# utrn (Utrophin) in Danio rerio [A0A0H2UKN4]

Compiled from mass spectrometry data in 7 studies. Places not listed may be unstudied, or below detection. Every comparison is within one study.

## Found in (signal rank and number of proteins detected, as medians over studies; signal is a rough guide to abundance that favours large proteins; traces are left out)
* larval trunk | no. 770 of 5700 (1 study)
* ventricle | no. 1100 of 5000 (1 study)
* atrium | no. 1600 of 5300 (1 study)
* larva | no. 2100 of 6000 (1 study)
* gastrointestinal tract | no. 1200 of 1700 (1 study)
* liver | no. 2400 of 5200 (1 study)
* eye | no. 1900 of 2700 (1 study)
* embryo | no. 4000 of 7700 (1 study)